== Rattus norvegicus Solute carrier family 23 member 1 (Slc23a1) [Q9WTW7] ==

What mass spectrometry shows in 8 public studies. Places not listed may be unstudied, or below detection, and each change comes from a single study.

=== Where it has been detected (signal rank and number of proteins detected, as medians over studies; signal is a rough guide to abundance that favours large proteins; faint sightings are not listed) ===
• urine: no. 83 of 1900 (1 study)
• kidney: no. 1400 of 5100 (5 studies, 1000 to 2100)
• kidney tubules: no. 1600 of 5900 (1 study)
• glomerulus: no. 2400 of 6200 (1 study)
• liver: no. 3000 of 5900 (2 studies, 2900 to 3200)

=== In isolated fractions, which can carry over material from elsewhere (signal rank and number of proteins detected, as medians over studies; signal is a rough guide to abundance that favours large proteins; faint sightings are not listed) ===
• liver, microsomes: no. 1100 of 5400 (1 study)

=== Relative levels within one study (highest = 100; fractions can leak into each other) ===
• kidney 100

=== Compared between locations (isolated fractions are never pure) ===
• kidney vs lung [Rattus norvegicus]: quantified only in kidney (n=8, technical repeats)
• tubules vs glomeruli, after ex vivo perifusion [Rattus norvegicus]: 2.4-fold higher (n=3)
• lung vs kidney [Rattus norvegicus]: quantified only in kidney (n=4)
• testis vs kidney [Rattus norvegicus]: quantified only in kidney (n=4)